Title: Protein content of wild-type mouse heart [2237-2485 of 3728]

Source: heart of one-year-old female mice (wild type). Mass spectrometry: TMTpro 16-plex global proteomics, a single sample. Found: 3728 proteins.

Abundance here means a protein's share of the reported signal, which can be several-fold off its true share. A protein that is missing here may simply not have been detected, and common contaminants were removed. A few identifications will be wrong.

2237. Ano10 – Anoctamin-10 — 24 ppm
2238. Ampd2 – AMP deaminase 2 — 24 ppm
2239. Mrpl49 – Large ribosomal subunit protein mL49 — 24 ppm
2240. Mrps35 – Small ribosomal subunit protein mS35 — 24 ppm
2241. Vps25 – Vacuolar protein-sorting-associated protein 25 — 24 ppm
2242. Lias – Lipoyl synthase, mitochondrial — 24 ppm
2243. Mxra7 – Matrix-remodeling-associated protein 7 — 24 ppm
2244. Actr10 – Actin-related protein 10 — 24 ppm
2245. Aldh18a1 – Delta-1-pyrroline-5-carboxylate synthase — 24 ppm
2246. Pdk3 – [Pyruvate dehydrogenase (acetyl-transferring)] kinase isozyme 3, mitochondrial — 24 ppm
2247. Ppcs – Phosphopantothenate--cysteine ligase — 24 ppm
2248. Plbd2 – Putative phospholipase B-like 2 — 24 ppm
2249. Csnk1d – Casein kinase I isoform delta — 24 ppm
2250. Mlst8 – Target of rapamycin complex subunit LST8 — 24 ppm
2251. Cutc – Copper homeostasis protein cutC homolog — 24 ppm
2252. Arhgap45 – Rho GTPase-activating protein 45 — 24 ppm
2253. Ppih – Peptidyl-prolyl cis-trans isomerase H — 24 ppm
2254. Pip4p1 – Type 1 phosphatidylinositol 4,5-bisphosphate 4-phosphatase — 24 ppm
2255. Hacd3 – Very-long-chain (3R)-3-hydroxyacyl-CoA dehydratase 3 — 24 ppm
2256. Ero1a – ERO1-like protein alpha — 24 ppm
2257. Abcc3 – ATP-binding cassette sub-family C member 3 — 24 ppm
2258. Adprs – ADP-ribosylhydrolase ARH3 — 24 ppm
2259. Fcho2 – F-BAR domain only protein 2 — 24 ppm
2260. Mmaa – Methylmalonic aciduria type A homolog, mitochondrial — 24 ppm
2261. Fam234a – Protein FAM234A — 24 ppm
2262. Arvcf – Splicing regulator ARVCF — 24 ppm
2263. Copg2 – Coatomer subunit gamma-2 — 24 ppm
2264. Syap1 – Synapse-associated protein 1 — 24 ppm
2265. Dpm1 – Dolichol-phosphate mannosyltransferase subunit 1 — 24 ppm
2266. Q8C3W1 – Uncharacterized protein C1orf198 homolog — 24 ppm
2267. Ubtf – Nucleolar transcription factor 1 — 24 ppm
2268. Fto – Alpha-ketoglutarate-dependent dioxygenase FTO — 24 ppm
2269. Rnmt – mRNA cap guanine-N(7) methyltransferase — 24 ppm
2270. Aqp1 – Aquaporin-1 — 24 ppm
2271. Ube2l6 – Ubiquitin/ISG15-conjugating enzyme E2 L6 — 24 ppm
2272. Nmral1 – NmrA-like family domain-containing protein 1 — 24 ppm
2273. Srr – Serine racemase — 24 ppm
2274. Fhod1 – FH1/FH2 domain-containing protein 1 — 23 ppm
2275. Iba57 – Iron-sulfur cluster assembly factor IBA57, mitochondrial — 23 ppm
2276. Stxbp2 – Syntaxin-binding protein 2 — 23 ppm
2277. Snap29 – Synaptosomal-associated protein 29 — 23 ppm
2278. Sh3bp1 – SH3 domain-binding protein 1 — 23 ppm
2279. Arhgef2 – Rho guanine nucleotide exchange factor 2 — 23 ppm
2280. Exoc2 – Exocyst complex component 2 — 23 ppm
2281. Kyat1 – Kynurenine--oxoglutarate transaminase 1 — 23 ppm
2282. Ctsf – Cathepsin F — 23 ppm
2283. Ilvbl – 2-hydroxyacyl-CoA lyase 2 — 23 ppm
2284. Cc2d1b – Coiled-coil and C2 domain-containing protein 1B — 23 ppm
2285. Mrpl19 – Large ribosomal subunit protein bL19m — 23 ppm
2286. Eng – Endoglin — 23 ppm
2287. Endod1 – Endonuclease domain-containing 1 protein — 23 ppm
2288. Rab3b – Ras-related protein Rab-3B — 23 ppm
2289. Nanp – N-acylneuraminate-9-phosphatase — 23 ppm
2290. Acot8 – Acyl-coenzyme A thioesterase 8 — 23 ppm
2291. Map3k20 – Mitogen-activated protein kinase kinase kinase 20 — 23 ppm
2292. Ca4 – Carbonic anhydrase 4 — 23 ppm
2293. Ufl1 – E3 UFM1-protein ligase 1 — 23 ppm
2294. Bicd2 – Protein bicaudal D homolog 2 — 23 ppm
2295. Vps13a – Intermembrane lipid transfer protein VPS13A — 23 ppm
2296. Tigar – Fructose-2,6-bisphosphatase TIGAR — 23 ppm
2297. Enpp3 – Ectonucleotide pyrophosphatase/phosphodiesterase family member 3 — 23 ppm
2298. Dnajb11 – DnaJ homolog subfamily B member 11 — 23 ppm
2299. Atpaf1 – ATP synthase mitochondrial F1 complex assembly factor 1 — 23 ppm
2300. Rnf14 – E3 ubiquitin-protein ligase RNF14 — 23 ppm
2301. Surf4 – Surfeit locus protein 4 — 23 ppm
2302. Rab4b – Ras-related protein Rab-4B — 23 ppm
2303. Fbl – rRNA 2'-O-methyltransferase fibrillarin — 23 ppm
2304. Epb41l5 – Band 4.1-like protein 5 — 23 ppm
2305. Epx – Eosinophil peroxidase — 23 ppm
2306. Pik3r1 – Phosphatidylinositol 3-kinase regulatory subunit alpha — 23 ppm
2307. Actr3b – Actin-related protein 3B — 23 ppm
2308. Cstb – Cystatin-B — 23 ppm
2309. Snrpe – Small nuclear ribonucleoprotein E — 23 ppm
2310. Mtrex – Exosome RNA helicase MTR4 — 23 ppm
2311. Hip1 – Huntingtin-interacting protein 1 — 23 ppm
2312. Vps51 – Vacuolar protein sorting-associated protein 51 homolog — 23 ppm
2313. F11r – Junctional adhesion molecule A — 23 ppm
2314. Rpl19 – Large ribosomal subunit protein eL19 — 23 ppm
2315. Trappc3 – Trafficking protein particle complex subunit 3 — 23 ppm
2316. Hypk – Huntingtin-interacting protein K — 23 ppm
2317. Slc43a1 – Large neutral amino acids transporter small subunit 3 — 23 ppm
2318. Erbin – Erbin — 23 ppm
2319. Stam – Signal transducing adapter molecule 1 — 23 ppm
2320. Cep170 – Centrosomal protein of 170 kDa — 22 ppm
2321. Ykt6 – Synaptobrevin homolog YKT6 — 22 ppm
2322. Itch – E3 ubiquitin-protein ligase Itchy — 22 ppm
2323. Os9 – Protein OS-9 — 22 ppm
2324. Uqcc2 – Ubiquinol-cytochrome c reductase complex assembly factor 2 — 22 ppm
2325. Mrps5 – Small ribosomal subunit protein uS5m — 22 ppm
2326. Zc3hav1 – Zinc finger CCCH-type antiviral protein 1 — 22 ppm
2327. Znf512 – Zinc finger protein 512 — 22 ppm
2328. Epm2aip1 – EPM2A-interacting protein 1 — 22 ppm
2329. Mrps31 – Small ribosomal subunit protein mS31 — 22 ppm
2330. Mtres1 – Mitochondrial transcription rescue factor 1 — 22 ppm
2331. Ptpra – Receptor-type tyrosine-protein phosphatase alpha — 22 ppm
2332. Tbc1d15 – TBC1 domain family member 15 — 22 ppm
2333. Gigyf1 – GRB10-interacting GYF protein 1 — 22 ppm
2334. Creld1 – Protein disulfide isomerase Creld1 — 22 ppm
2335. Smap – Small acidic protein — 22 ppm
2336. Thoc3 – THO complex subunit 3 — 22 ppm
2337. Pgam5 – Serine/threonine-protein phosphatase PGAM5, mitochondrial — 22 ppm
2338. Dcaf7 – DDB1- and CUL4-associated factor 7 — 22 ppm
2339. Plxnc1 – Plexin-C1 — 22 ppm
2340. Sephs2 – Selenide, water dikinase 2 — 22 ppm
2341. Dpt – Dermatopontin — 22 ppm
2342. Klhl40 – Kelch-like protein 40 — 22 ppm
2343. Mrpl58 – Large ribosomal subunit protein mL62 — 22 ppm
2344. Adgre5 – Adhesion G protein-coupled receptor E5 — 22 ppm
2345. Rab3gap1 – Rab3 GTPase-activating protein catalytic subunit — 22 ppm
2346. Praf2 – PRA1 family protein 2 — 22 ppm
2347. Asns – Asparagine synthetase [glutamine-hydrolyzing] — 22 ppm
2348. Tbc1d17 – TBC1 domain family member 17 — 22 ppm
2349. Unc45a – Protein unc-45 homolog A — 22 ppm
2350. Emb – Embigin — 22 ppm
2351. Clint1 – Clathrin interactor 1 — 22 ppm
2352. Q5EBG8 – Uncharacterized protein C1orf50 homolog — 22 ppm
2353. Sltm – SAFB-like transcription modulator — 22 ppm
2354. Psmb8 – Proteasome subunit beta type-8 — 22 ppm
2355. Pkp4 – Plakophilin-4 — 22 ppm
2356. Taok1 – Serine/threonine-protein kinase TAO1 — 22 ppm
2357. Trim25 – E3 ubiquitin/ISG15 ligase TRIM25 — 22 ppm
2358. Agt – Angiotensinogen — 22 ppm
2359. Naa50 – N-alpha-acetyltransferase 50 — 22 ppm
2360. Cyp39a1 – 24-hydroxycholesterol 7-alpha-hydroxylase — 22 ppm
2361. Rps6ka1 – Ribosomal protein S6 kinase alpha-1 — 22 ppm
2362. Rcn3 – Reticulocalbin-3 — 22 ppm
2363. Atp13a1 – Endoplasmic reticulum transmembrane helix translocase — 22 ppm
2364. Dennd4c – DENN domain-containing protein 4C — 22 ppm
2365. Pex5 – Peroxisomal targeting signal 1 receptor — 22 ppm
2366. Sult1b1 – Sulfotransferase 1B1 — 22 ppm
2367. Rpl14 – Large ribosomal subunit protein eL14 — 22 ppm
2368. Cpsf7 – Cleavage and polyadenylation specificity factor subunit 7 — 21 ppm
2369. Isg15 – Ubiquitin-like protein ISG15 — 21 ppm
2370. Lrrc40 – Leucine-rich repeat-containing protein 40 — 21 ppm
2371. Serinc1 – Serine incorporator 1 — 21 ppm
2372. Pcyt1a – Choline-phosphate cytidylyltransferase A — 21 ppm
2373. Exoc3 – Exocyst complex component 3 — 21 ppm
2374. Vps26b – Vacuolar protein sorting-associated protein 26B — 21 ppm
2375. Nt5c2 – Cytosolic purine 5'-nucleotidase — 21 ppm
2376. Tm9sf4 – Transmembrane 9 superfamily member 4 — 21 ppm
2377. Gabbr2 – Gamma-aminobutyric acid type B receptor subunit 2 — 21 ppm
2378. Tmx3 – Protein disulfide-isomerase TMX3 — 21 ppm
2379. Ptgs1 – Prostaglandin G/H synthase 1 — 21 ppm
2380. Lamtor1 – Ragulator complex protein LAMTOR1 — 21 ppm
2381. Rragc – Ras-related GTP-binding protein C — 21 ppm
2382. Ubqln1 – Ubiquilin-1 — 21 ppm
2383. Smu1 – WD40 repeat-containing protein SMU1 — 21 ppm
2384. Pnkp – Bifunctional polynucleotide phosphatase/kinase — 21 ppm
2385. Tango2 – Transport and Golgi organization 2 homolog — 21 ppm
2386. G3bp2 – Ras GTPase-activating protein-binding protein 2 — 21 ppm
2387. Pnkd – Probable thioesterase PNKD — 21 ppm
2388. Slc25a35 – Solute carrier family 25 member 35 — 21 ppm
2389. Rpia – Ribose-5-phosphate isomerase — 21 ppm
2390. Ralb – Ras-related protein Ral-B — 21 ppm
2391. Ppil1 – Peptidyl-prolyl cis-trans isomerase-like 1 — 21 ppm
2392. Acacb – Acetyl-CoA carboxylase 2 — 21 ppm
2393. Pde1a – Dual specificity calcium/calmodulin-dependent 3',5'-cyclic nucleotide phosphodiesterase 1A — 21 ppm
2394. Pld3 – 5'-3' exonuclease PLD3 — 21 ppm
2395. Fnbp1 – Formin-binding protein 1 — 21 ppm
2396. Larp1 – La-related protein 1 — 21 ppm
2397. Srsf5 – Serine/arginine-rich splicing factor 5 — 21 ppm
2398. Sf3b6 – Splicing factor 3B subunit 6 — 21 ppm
2399. Nedd8 – Ubiquitin-like protein NEDD8 — 21 ppm
2400. Treml1 – Trem-like transcript 1 protein — 21 ppm
2401. Hdhd3 – Haloacid dehalogenase-like hydrolase domain-containing protein 3 — 21 ppm
2402. Hs1bp3 – HCLS1-binding protein 3 — 21 ppm
2403. Gdpd1 – Lysophospholipase D GDPD1 — 21 ppm
2404. Ces2e – Pyrethroid hydrolase Ces2e — 21 ppm
2405. Psmf1 – Proteasome inhibitor PI31 subunit — 21 ppm
2406. Wdr13 – WD repeat-containing protein 13 — 21 ppm
2407. Cstf3 – Cleavage stimulation factor subunit 3 — 21 ppm
2408. Commd8 – COMM domain-containing protein 8 — 21 ppm
2409. Dock10 – Dedicator of cytokinesis protein 10 — 21 ppm
2410. Nf1 – Neurofibromin — 21 ppm
2411. Lipa – Lysosomal acid lipase/cholesteryl ester hydrolase — 21 ppm
2412. Bcs1l – Mitochondrial chaperone BCS1 — 20 ppm
2413. Csnk2b – Casein kinase II subunit beta — 20 ppm
2414. Gckr – Glucokinase regulatory protein — 20 ppm
2415. Nup214 – Nuclear pore complex protein Nup214 — 20 ppm
2416. Aifm2 – Ferroptosis suppressor protein 1 — 20 ppm
2417. Cpsf6 – Cleavage and polyadenylation specificity factor subunit 6 — 20 ppm
2418. Mrpl53 – Large ribosomal subunit protein mL53 — 20 ppm
2419. Wdr82 – WD repeat-containing protein 82 — 20 ppm
2420. Clpb – Mitochondrial disaggregase — 20 ppm
2421. Srrm1 – Serine/arginine repetitive matrix protein 1 — 20 ppm
2422. Ppip5k2 – Inositol hexakisphosphate and diphosphoinositol-pentakisphosphate kinase 2 — 20 ppm
2423. Ppp4r1 – Serine/threonine-protein phosphatase 4 regulatory subunit 1 — 20 ppm
2424. Irf3 – Interferon regulatory factor 3 — 20 ppm
2425. Cog4 – Conserved oligomeric Golgi complex subunit 4 — 20 ppm
2426. Nsun2 – RNA cytosine C(5)-methyltransferase NSUN2 — 20 ppm
2427. Erh – Enhancer of rudimentary homolog — 20 ppm
2428. Stt3b – Dolichyl-diphosphooligosaccharide--protein glycosyltransferase subunit STT3B — 20 ppm
2429. Phldb1 – Pleckstrin homology-like domain family B member 1 — 20 ppm
2430. Trip10 – Cdc42-interacting protein 4 — 20 ppm
2431. Abcc2 – ATP-binding cassette sub-family C member 2 — 20 ppm
2432. Hmgcs1 – Hydroxymethylglutaryl-CoA synthase, cytoplasmic — 20 ppm
2433. Slc44a2 – Choline transporter-like protein 2 — 20 ppm
2434. Chchd6 – MICOS complex subunit Mic25 — 20 ppm
2435. Osbpl1a – Oxysterol-binding protein-related protein 1 — 20 ppm
2436. Dnajc7 – DnaJ homolog subfamily C member 7 — 20 ppm
2437. Rtf2 – Replication termination factor 2 — 20 ppm
2438. Pabpn1 – Polyadenylate-binding protein 2 — 20 ppm
2439. Srrm2 – Serine/arginine repetitive matrix protein 2 — 20 ppm
2440. Ubr1 – E3 ubiquitin-protein ligase UBR1 — 20 ppm
2441. Slc12a6 – Solute carrier family 12 member 6 — 20 ppm
2442. Ufc1 – Ubiquitin-fold modifier-conjugating enzyme 1 — 20 ppm
2443. Lgi3 – Leucine-rich repeat LGI family member 3 — 20 ppm
2444. Strn4 – Striatin-4 — 20 ppm
2445. Myg1 – MYG1 exonuclease — 20 ppm
2446. Tnc – Tenascin — 20 ppm
2447. Faf2 – FAS-associated factor 2 — 20 ppm
2448. Sco1 – Protein SCO1 homolog, mitochondrial — 20 ppm
2449. Poglut1 – Protein O-glucosyltransferase 1 — 20 ppm
2450. Csrp2 – Cysteine and glycine-rich protein 2 — 20 ppm
2451. Sntb1 – Beta-1-syntrophin — 20 ppm
2452. Pacs1 – Phosphofurin acidic cluster sorting protein 1 — 19 ppm
2453. Ccdc22 – Coiled-coil domain-containing protein 22 — 19 ppm
2454. Diablo – Diablo IAP-binding mitochondrial protein — 19 ppm
2455. Tfeb – Transcription factor EB — 19 ppm
2456. Chchd2 – Coiled-coil-helix-coiled-coil-helix domain-containing protein 2 — 19 ppm
2457. Ublcp1 – Ubiquitin-like domain-containing CTD phosphatase 1 — 19 ppm
2458. Dnajb2 – DnaJ homolog subfamily B member 2 — 19 ppm
2459. Dhtkd1 – 2-oxoadipate dehydrogenase complex component E1 — 19 ppm
2460. Bola2 – BolA-like protein 2 — 19 ppm
2461. Smchd1 – Structural maintenance of chromosomes flexible hinge domain-containing protein 1 — 19 ppm
2462. Pank4 – 4'-phosphopantetheine phosphatase — 19 ppm
2463. Bag2 – BAG family molecular chaperone regulator 2 — 19 ppm
2464. Nat10 – RNA cytidine acetyltransferase — 19 ppm
2465. Lsm2 – U6 snRNA-associated Sm-like protein LSm2 — 19 ppm
2466. Snrpg – Small nuclear ribonucleoprotein G — 19 ppm
2467. Prmt5 – Protein arginine N-methyltransferase 5 — 19 ppm
2468. Dynlrb1 – Dynein light chain roadblock-type 1 — 19 ppm
2469. Abraxas2 – BRISC complex subunit Abraxas 2 — 19 ppm
2470. Pctp – Phosphatidylcholine transfer protein — 19 ppm
2471. Ubl4a – Ubiquitin-like protein 4A — 19 ppm
2472. Cyth1 – Cytohesin-1 — 19 ppm
2473. Prp4k – Serine/threonine-protein kinase PRP4 homolog — 19 ppm
2474. Mta1 – Metastasis-associated protein MTA1 — 19 ppm
2475. Ddx21 – Nucleolar RNA helicase 2 — 19 ppm
2476. Lclat1 – Lysocardiolipin acyltransferase 1 — 19 ppm
2477. Alyref – THO complex subunit 4 — 19 ppm
2478. Btf3l4 – Transcription factor BTF3 homolog 4 — 19 ppm
2479. Tprkb – EKC/KEOPS complex subunit Tprkb — 19 ppm
2480. Col11a1 – Collagen alpha-1(XI) chain — 19 ppm
2481. Q91WE4 – UPF0729 protein C18orf32 homolog — 19 ppm
2482. Snx17 – Sorting nexin-17 — 19 ppm
2483. Mrpl41 – Large ribosomal subunit protein mL41 — 19 ppm
2484. Acap2 – Arf-GAP with coiled-coil, ANK repeat and PH domain-containing protein 2 — 19 ppm
2485. Skic8 – Superkiller complex protein 8 — 19 ppm